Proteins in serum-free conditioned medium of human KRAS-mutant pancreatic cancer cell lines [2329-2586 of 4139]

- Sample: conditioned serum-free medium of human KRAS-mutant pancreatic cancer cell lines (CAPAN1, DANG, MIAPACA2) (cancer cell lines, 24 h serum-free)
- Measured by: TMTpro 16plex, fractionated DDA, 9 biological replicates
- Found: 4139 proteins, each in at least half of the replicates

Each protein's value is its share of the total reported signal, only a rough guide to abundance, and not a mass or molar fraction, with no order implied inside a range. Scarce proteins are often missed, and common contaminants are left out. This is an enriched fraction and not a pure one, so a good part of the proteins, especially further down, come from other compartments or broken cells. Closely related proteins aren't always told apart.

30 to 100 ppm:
gene	accession	protein	known location
ABHD10	Q9NUJ1	Palmitoyl-protein thioesterase ABHD10, mitochondrial	mitochondrion
ABI1	Q8IZP0	Abl interactor 1	cytoplasm and nucleus
ADM	P35318	Pro-adrenomedullin	secreted
AGO2	Q9UKV8	Protein argonaute-2	cytoplasm and p-body
AHCYL1	O43865	S-adenosylhomocysteine hydrolase-like protein 1	endoplasmic reticulum and cytoplasm
AKAP13	Q12802	A-kinase anchor protein 13	cytoplasm and cytosol
AKT1S1	Q96B36	Proline-rich AKT1 substrate 1	cytoplasm and cytosol
ALAD	P13716	Delta-aminolevulinic acid dehydratase	cytoplasm and cytosol
ALDH18A1	P54886	Delta-1-pyrroline-5-carboxylate synthase	mitochondrion
AMIGO2	Q86SJ2	Amphoterin-induced protein 2	cell membrane and nucleus
ANXA7	P20073	Annexin A7	
AP3M1	Q9Y2T2	AP-3 complex subunit mu-1	Golgi and cytoplasmic vesicle membrane
APOBEC3C	Q9NRW3	DNA dC->dU-editing enzyme APOBEC-3C	nucleus and cytoplasm
AQR	O60306	RNA helicase aquarius	nucleus and nucleoplasm
ARHGEF7	Q14155	Rho guanine nucleotide exchange factor 7	cell junction and focal adhesion
ARID1A	O14497	AT-rich interactive domain-containing protein 1A	nucleus
ARK2N	Q96B23	Protein ARK2N	nucleus
ARL3	P36405	ADP-ribosylation factor-like protein 3	Golgi and cytoplasm
ARPIN	Q7Z6K5	Arpin	cell projection and lamellipodium
ASDURF	L0R819	ASNSD1 upstream open reading frame protein	cytoplasm
ATF6B	Q99941	Cyclic AMP-dependent transcription factor ATF-6 beta	endoplasmic reticulum and nucleus
ATP6V1H	Q9UI12	V-type proton ATPase subunit H	cytoplasmic vesicle and clathrin-coated vesicle membrane
B3GNT2	Q9NY97	N-acetyllactosaminide beta-1,3-N-acetylglucosaminyltransferase 2	Golgi
B4GALT5	O43286	Beta-1,4-galactosyltransferase 5	Golgi
BABAM1	Q9NWV8	BRISC and BRCA1-A complex member 1	cytoplasm and nucleus
BIRC6	Q9NR09	Dual E2 ubiquitin-conjugating enzyme/E3 ubiquitin-protein ligase BIRC6	Golgi and endosome
BMP4	P12644	Bone morphogenetic protein 4	secreted and extracellular space
BMS1	Q14692	Ribosome biogenesis protein BMS1 homolog	nucleus and nucleolus
BUD31	P41223	Protein BUD31 homolog	nucleus
C11orf54	Q9H0W9	Ester hydrolase C11orf54	nucleus and cytoplasm
C1GALT1C1	Q96EU7	C1GALT1-specific chaperone 1	membrane
C1orf52	Q8N6N3	UPF0690 protein C1orf52	
CAMK2D	Q13557	Calcium/calmodulin-dependent protein kinase type II subunit delta	cell membrane and sarcolemma
CASP8	Q14790	Caspase-8	cytoplasm and nucleus
CAVIN2	O95810	Caveolae-associated protein 2	cytoplasm and cytosol
CCDC47	Q96A33	PAT complex subunit CCDC47	endoplasmic reticulum and rough endoplasmic reticulum membrane
CD151	P48509	CD151 antigen	cell membrane
CEMIP2	Q9UHN6	Cell surface hyaluronidase CEMIP2	cell membrane
CGB3	P0DN86	Choriogonadotropin subunit beta 3	secreted
CHCHD4	Q8N4Q1	Mitochondrial intermembrane space import and assembly protein 40	mitochondrion
CHMP2A	O43633	Charged multivesicular body protein 2a	late endosome membrane and nucleus
CHMP2B	Q9UQN3	Charged multivesicular body protein 2b	cytoplasm and cytosol
CHMP3	Q9Y3E7	Charged multivesicular body protein 3	cytoplasm and cytosol
CNPY3	Q9BT09	Protein canopy homolog 3	endoplasmic reticulum
COA4	Q9NYJ1	Cytochrome c oxidase assembly factor 4 homolog, mitochondrial	mitochondrion
COL14A1	Q05707	Collagen alpha-1(XIV) chain	secreted and extracellular space
COL8A1	P27658	Collagen alpha-1(VIII) chain	secreted and extracellular space
COPS8	Q99627	COP9 signalosome complex subunit 8	cytoplasm and nucleus
COX17	Q14061	Cytochrome c oxidase copper chaperone	mitochondrion and cytoplasm
CRELD2	Q6UXH1	Protein disulfide isomerase CRELD2	endoplasmic reticulum
CRYZL1	O95825	Quinone oxidoreductase-like protein 1	early endosome
CSK	P41240	Tyrosine-protein kinase CSK	cytoplasm and cell membrane
CTBP2	P56545	C-terminal-binding protein 2	nucleus and synapse
CTHRC1	Q96CG8	Collagen triple helix repeat-containing protein 1	secreted and extracellular space
CTPS2	Q9NRF8	CTP synthase 2	
CUL4A	Q13619	Cullin-4A	
CUX1	P39880	Homeobox protein cut-like 1	nucleus
CXADR	P78310	Coxsackievirus and adenovirus receptor	cell membrane and basolateral cell membrane
DCK	P27707	Deoxycytidine kinase	nucleus
DDX47	Q9H0S4	Probable ATP-dependent RNA helicase DDX47	nucleus and nucleolus
DES	P17661	Desmin	cytoplasm and myofibril
DHX38	Q92620	Pre-mRNA-splicing factor ATP-dependent RNA helicase PRP16	nucleus
DIP2B	Q9P265	Disco-interacting protein 2 homolog B	cell projection and dendrite
DNAAF10	Q96MX6	Dynein axonemal assembly factor 10	dynein axonemal particle
DNAJB4	Q9UDY4	DnaJ homolog subfamily B member 4	cytoplasm and cell membrane
DNAJC10	Q8IXB1	DnaJ homolog subfamily C member 10	endoplasmic reticulum
DPH5	Q9H2P9	Diphthine methyl ester synthase	
DRG2	P55039	Developmentally-regulated GTP-binding protein 2	nucleus and cytoplasm
DYNLL2	Q96FJ2	Dynein light chain 2, cytoplasmic	cytoplasm and cytoskeleton
EDC4	Q6P2E9	Enhancer of mRNA-decapping protein 4	cytoplasm and p-body
EHBP1	Q8NDI1	EH domain-binding protein 1	cytoplasm and membrane
ENG	P17813	Endoglin	cell membrane
ENSEMBL:ENSBTAP00000031360	ENSEMBL:ENSBTAP00000031360	(Bos taurus) 55 kDa protein	
ENY2	Q9NPA8	Transcription and mRNA export factor ENY2	nucleus and nucleoplasm
EPN1	Q9Y6I3	Epsin-1	cytoplasm and cell membrane
EXOSC5	Q9NQT4	Exosome complex component RRP46	nucleus and nucleolus
EXOSC8	Q96B26	Exosome complex component RRP43	cytoplasm and nucleus
FAM20B	O75063	Glycosaminoglycan xylosylkinase	Golgi
FBLN2	P98095	Fibulin-2	secreted and extracellular space
FBXO22	Q8NEZ5	F-box only protein 22	cytoplasm and nucleus
FDX1	P10109	Adrenodoxin, mitochondrial	mitochondrion
FGFR1	P11362	Fibroblast growth factor receptor 1	cell membrane and nucleus
FKBP15	Q5T1M5	FK506-binding protein 15	cytoplasm and cell projection
GALC	P54803	Galactocerebrosidase	lysosome
GALE	Q14376	UDP-glucose 4-epimerase	
GALK2	Q01415	N-acetylgalactosamine kinase	
GALNT1	Q10472	Polypeptide N-acetylgalactosaminyltransferase 1	Golgi and secreted
GCLM	P48507	Glutamate--cysteine ligase regulatory subunit	
GCSH	P23434	Glycine cleavage system H protein, mitochondrial	mitochondrion
GID8	Q9NWU2	Glucose-induced degradation protein 8 homolog	cytoplasm and nucleus
GINS4	Q9BRT9	DNA replication complex GINS protein SLD5	nucleus and chromosome
GNAI3	P08754	Guanine nucleotide-binding protein G(i) subunit alpha-3	cytoplasm and cell membrane
GNG5	P63218	Guanine nucleotide-binding protein G(I)/G(S)/G(O) subunit gamma-5	cell membrane
GNPDA2	Q8TDQ7	Glucosamine-6-phosphate deaminase 2	cytoplasm
GOLIM4	O00461	Golgi integral membrane protein 4	Golgi and endosome membrane
GOLM2	Q6P4E1	Protein GOLM2	membrane
GRSF1	Q12849	G-rich sequence factor 1	mitochondrion and cytoplasm
GTF2E1	P29083	General transcription factor IIE subunit 1	nucleus
HMOX1	P09601	Heme oxygenase 1	endoplasmic reticulum
HNRNPLL	Q8WVV9	Heterogeneous nuclear ribonucleoprotein L-like	
HOOK3	Q86VS8	Protein Hook homolog 3	cytoplasm and cytoskeleton
IFI35	P80217	Interferon-induced 35 kDa protein	cytoplasm and nucleus
IL6ST	P40189	Interleukin-6 receptor subunit beta	cell membrane and secreted
IMUP	Q9GZP8	Immortalization up-regulated protein	nucleus
INHBB	P09529	Inhibin beta B chain	secreted
INPP1	P49441	Inositol polyphosphate 1-phosphatase	
IRF2BP2	Q7Z5L9	Interferon regulatory factor 2-binding protein 2	cytoplasm and nucleus
IVL	P07476	Involucrin	cytoplasm
KDM2A	Q9Y2K7	Lysine-specific demethylase 2A	nucleus and nucleoplasm
KIAA1217	Q5T5P2	Sickle tail protein homolog	cytoplasm and cytoskeleton
KIF11	P52732	Kinesin-like protein KIF11	cytoplasm and cytoskeleton
KIF2A	O00139	Kinesin-like protein KIF2A	cytoplasm and cytoskeleton
KIRREL1	Q96J84	Kin of IRRE-like protein 1	cell membrane
KRI1	Q8N9T8	Protein KRI1 homolog	
L3HYPDH	Q96EM0	Trans-3-hydroxy-L-proline dehydratase	
LAMA1	P25391	Laminin subunit alpha-1	secreted and extracellular space
LRP8	Q14114	Low-density lipoprotein receptor-related protein 8	cell membrane and secreted
LSR	Q86X29	Lipolysis-stimulated lipoprotein receptor	cell membrane and cell junction
LTV1	Q96GA3	Protein LTV1 homolog	cytoplasm
LUC7L	Q9NQ29	Putative RNA-binding protein Luc7-like 1	
MAD1L1	Q9Y6D9	Mitotic spindle assembly checkpoint protein MAD1	nucleus and chromosome
MAGEA4	P43358	Melanoma-associated antigen 4	
MCCC2	Q9HCC0	Methylcrotonoyl-CoA carboxylase beta chain, mitochondrial	mitochondrion
MEMO1	Q9Y316	Protein MEMO1	
MGAT4B	Q9UQ53	Alpha-1,3-mannosyl-glycoprotein 4-beta-N-acetylglucosaminyltransferase B	Golgi
MIEN1	Q9BRT3	Migration and invasion enhancer 1	cytoplasm and cytosol
MORF4L1	Q9UBU8	Mortality factor 4-like protein 1	nucleus
MOV10	Q9HCE1	Helicase MOV-10	cytoplasm and p-body
MPZL1	O95297	Myelin protein zero-like protein 1	membrane
MRRF	Q96E11	Ribosome-recycling factor, mitochondrial	mitochondrion
MTHFD2	P13995	Bifunctional methylenetetrahydrofolate dehydrogenase/cyclohydrolase, mitochondrial	mitochondrion
MTR	Q99707	Methionine synthase	cytoplasm
NADSYN1	Q6IA69	Glutamine-dependent NAD(+) synthetase	
NBN	O60934	Nibrin	nucleus and chromosome
NCAPG	Q9BPX3	Condensin complex subunit 3	nucleus and cytoplasm
NDNF	Q8TB73	Protein NDNF	secreted
NELFB	Q8WX92	Negative elongation factor B	nucleus
NFU1	Q9UMS0	NFU1 iron-sulfur cluster scaffold homolog, mitochondrial	mitochondrion and cytoplasm
NFYC	Q13952	Nuclear transcription factor Y subunit gamma	nucleus
NHP2	Q9NX24	H/ACA ribonucleoprotein complex subunit 2	nucleus and nucleolus
NNMT	P40261	Nicotinamide N-methyltransferase	cytoplasm
NOC3L	Q8WTT2	Nucleolar complex protein 3 homolog	nucleus and nucleolus
NOL6	Q9H6R4	Nucleolar protein 6	nucleus and nucleolus
NOP14	P78316	Nucleolar protein 14	nucleus and nucleolus
NOTUM	Q6P988	Palmitoleoyl-protein carboxylesterase NOTUM	secreted
NPM3	O75607	Nucleoplasmin-3	nucleus and nucleolus
NT5C2	P49902	Cytosolic purine 5'-nucleotidase	cytoplasm and cytosol
NTN4	Q9HB63	Netrin-4	secreted and extracellular space
NXF1	Q9UBU9	Nuclear RNA export factor 1	nucleus and nucleoplasm
OGDH	Q02218	2-oxoglutarate dehydrogenase complex component E1	mitochondrion and nucleus
OPTN	Q96CV9	Optineurin	cytoplasm and perinuclear region
OSGEP	Q9NPF4	tRNA N6-adenosine threonylcarbamoyltransferase	cytoplasm and nucleus
PAPSS2	O95340	Bifunctional 3'-phosphoadenosine 5'-phosphosulfate synthase 2	
PARVA	Q9NVD7	Alpha-parvin	cell junction and focal adhesion
PCSK6	P29122	Proprotein convertase subtilisin/kexin type 6	secreted and endoplasmic reticulum
PCYT1A	P49585	Choline-phosphate cytidylyltransferase A	cytoplasm and cytosol
PDGFRL	Q15198	Platelet-derived growth factor receptor-like protein	secreted
PDHA1	P08559	Pyruvate dehydrogenase E1 component subunit alpha, somatic form, mitochondrial	mitochondrion
PDIA5	Q14554	Protein disulfide-isomerase A5	endoplasmic reticulum
PDRG1	Q9NUG6	p53 and DNA damage-regulated protein 1	cytoplasm
PDXP	Q96GD0	Chronophin	cytoplasm and cytosol
PGM2L1	Q6PCE3	Glucose 1,6-bisphosphate synthase	cytoplasm and cytosol
PHLDB2	Q86SQ0	Pleckstrin homology-like domain family B member 2	cytoplasm and cell cortex
PLCG1	P19174	1-phosphatidylinositol 4,5-bisphosphate phosphodiesterase gamma-1	cell projection and lamellipodium
PMPCB	O75439	Mitochondrial-processing peptidase subunit beta	mitochondrion
POLR1B	Q9H9Y6	DNA-directed RNA polymerase I subunit RPA2	nucleus and nucleolus
POMP	Q9Y244	Proteasome maturation protein	cytoplasm and cytosol
PPFIA1	Q13136	Liprin-alpha-1	cytoplasm and cell cortex
PPFIBP1	Q86W92	Liprin-beta-1	cytoplasm and cell cortex
PPM1B	O75688	Protein phosphatase 1B	cytoplasm and cytosol
PPP1CB	P62140	Serine/threonine-protein phosphatase PP1-beta catalytic subunit	cytoplasm and nucleus
PRPS1	P60891	Ribose-phosphate pyrophosphokinase 1	
PRSS22	Q9GZN4	Brain-specific serine protease 4	secreted
PSMB10	P40306	Proteasome subunit beta type-10	cytoplasm and nucleus
PSMF1	Q92530	Proteasome inhibitor PI31 subunit	cytoplasm and endoplasmic reticulum
PTGES2	Q9H7Z7	Prostaglandin E synthase 2	Golgi and cytoplasm
PTGR2	Q8N8N7	Prostaglandin reductase 2	cytoplasm
PTPN23	Q9H3S7	Tyrosine-protein phosphatase non-receptor type 23	nucleus and cytoplasm
PUS1	Q9Y606	Pseudouridylate synthase 1 homolog	mitochondrion and nucleus
QPCT	Q16769	Glutaminyl-peptide cyclotransferase	secreted
RAP2B	P61225	Ras-related protein Rap-2b	recycling endosome membrane
RBM26	Q5T8P6	RNA-binding protein 26	
RELA	Q04206	Transcription factor p65	nucleus and cytoplasm
RHEB	Q15382	GTP-binding protein Rheb	endomembrane system and lysosome
RNF113A	O15541	E3 ubiquitin-protein ligase RNF113A	nucleus
ROBO1	Q9Y6N7	Roundabout homolog 1	cell membrane and cell projection
RP2	O75695	Protein XRP2	cell membrane and cell projection
RRAS	P10301	Ras-related protein R-Ras	cell membrane
RTCA	O00442	RNA 3'-terminal phosphate cyclase	nucleus and nucleoplasm
RTF2	Q9BY42	Replication termination factor 2	chromosome
SARG	Q9BW04	Specifically androgen-regulated gene protein	cytoplasm
SBNO1	A3KN83	Protein strawberry notch homolog 1	nucleus
SCAF8	Q9UPN6	SR-related and CTD-associated factor 8	nucleus
SCAMP3	O14828	Secretory carrier-associated membrane protein 3	membrane
SCLY	Q96I15	Selenocysteine lyase	cytoplasm and cytosol
SEC23B	Q15437	Protein transport protein Sec23B	cytoplasmic vesicle and copii-coated vesicle membrane
SERF2	P84101	Small EDRK-rich factor 2	
SERPINB7	O75635	Serpin B7	cytoplasm
SERPING1	P05155	Plasma protease C1 inhibitor	secreted
SETD3	Q86TU7	Actin-histidine N-methyltransferase	cytoplasm and nucleus
SEZ6L2	Q6UXD5	Seizure 6-like protein 2	cell membrane and endoplasmic reticulum
SH3GLB1	Q9Y371	Endophilin-B1	cytoplasm and Golgi
SIRPA	P78324	Tyrosine-protein phosphatase non-receptor type substrate 1	membrane
SLC12A2	P55011	Solute carrier family 12 member 2	basolateral cell membrane
SLC16A1	P53985	Monocarboxylate transporter 1	cell membrane and basolateral cell membrane
SLIT2	O94813	Slit homolog 2 protein	secreted
SMAP1	Q8IYB5	Stromal membrane-associated protein 1	cell membrane
SMARCE1	Q969G3	SWI/SNF-related matrix-associated actin-dependent regulator of chromatin subfamily E member 1	nucleus
SNCA	P37840	Alpha-synuclein	cytoplasm and membrane
SORBS3	O60504	Vinexin	cell junction and cytoplasm
SPAG7	O75391	Sperm-associated antigen 7	nucleus
SPECC1L	Q69YQ0	Cytospin-A	cytoplasm and cytoskeleton
SPTBN2	O15020	Spectrin beta chain, non-erythrocytic 2	cytoplasm and cytoskeleton
SRP54	P61011	Signal recognition particle subunit SRP54	nucleus and cytoplasm
STAM2	O75886	Signal transducing adapter molecule 2	cytoplasm and early endosome membrane
STC1	P52823	Stanniocalcin-1	secreted
STK26	Q9P289	Serine/threonine-protein kinase 26	cytoplasm and Golgi
STK39	Q9UEW8	STE20/SPS1-related proline-alanine-rich protein kinase	cytoplasm and nucleus
STMN3	Q9NZ72	Stathmin-3	Golgi and cell projection
STRN3	Q13033	Striatin-3	cytoplasm and membrane
STX12	Q86Y82	Syntaxin-12	endosome membrane and Golgi
SUMO4	Q6EEV6	Small ubiquitin-related modifier 4	
SURF6	O75683	Surfeit locus protein 6	nucleus and nucleoplasm
TAOK3	Q9H2K8	Serine/threonine-protein kinase TAO3	cytoplasm and cell membrane
TCEAL3	Q969E4	Transcription elongation factor A protein-like 3	nucleus
TERF2	Q15554	Telomeric repeat-binding factor 2	nucleus and chromosome
THOC3	Q96J01	THO complex subunit 3	nucleus
THSD4	Q6ZMP0	Thrombospondin type-1 domain-containing protein 4	secreted and extracellular space
TNFAIP6	P98066	Tumor necrosis factor-inducible gene 6 protein	secreted
TOX4	O94842	TOX high mobility group box family member 4	nucleus and chromosome
TRIAP1	O43715	TP53-regulated inhibitor of apoptosis 1	mitochondrion
TRIP4	Q15650	Activating signal cointegrator 1	nucleus and cytoplasm
TXN2	Q99757	Thioredoxin, mitochondrial	mitochondrion
UBA5	Q9GZZ9	Ubiquitin-like modifier-activating enzyme 5	cytoplasm and nucleus
UBE2O	Q9C0C9	(E3-independent) E2 ubiquitin-conjugating enzyme	cytoplasm and nucleus
UBE2R2	Q712K3	Ubiquitin-conjugating enzyme E2 R2	
UBE2S	Q16763	Ubiquitin-conjugating enzyme E2 S	
UBE2Z	Q9H832	Ubiquitin-conjugating enzyme E2 Z	cytoplasm and nucleus
UBE3A	Q05086	Ubiquitin-protein ligase E3A	cytoplasm and nucleus
UBXN4	Q92575	UBX domain-containing protein 4	endoplasmic reticulum and nucleus
UPP1	Q16831	Uridine phosphorylase 1	
URI1	O94763	Unconventional prefoldin RPB5 interactor 1	nucleus and cytoplasm
USP11	P51784	Ubiquitin carboxyl-terminal hydrolase 11	nucleus and cytoplasm
UTP18	Q9Y5J1	U3 small nucleolar RNA-associated protein 18 homolog	nucleus and nucleolus
UTP25	Q68CQ4	U3 small nucleolar RNA-associated protein 25 homolog	nucleus and nucleolus
VCL	P18206	Vinculin	cell membrane and cell junction
VIRMA	Q69YN4	Protein virilizer homolog	nucleus and nucleoplasm
VPS26B	Q4G0F5	Vacuolar protein sorting-associated protein 26B	cytoplasm and membrane
WDR11	Q9BZH6	WD repeat-containing protein 11	cytoplasm and cytoskeleton
WDR45B	Q5MNZ6	WD repeat domain phosphoinositide-interacting protein 3	preautophagosomal structure and lysosome
WDR48	Q8TAF3	WD repeat-containing protein 48	nucleus and cytoplasm
WDR70	Q9NW82	WD repeat-containing protein 70	
WTAP	Q15007	Pre-mRNA-splicing regulator WTAP	nucleus and nucleoplasm
YWHAE	P62258	14-3-3 protein epsilon	nucleus and cytoplasm
ZMAT2	Q96NC0	Zinc finger matrin-type protein 2	nucleus
ZMYND8	Q9ULU4	MYND-type zinc finger-containing chromatin reader ZMYND8	nucleus and chromosome
ZNF622	Q969S3	Cytoplasmic 60S subunit biogenesis factor ZNF622	cytoplasm and nucleus
ZNF830	Q96NB3	Zinc finger protein 830	nucleus and chromosome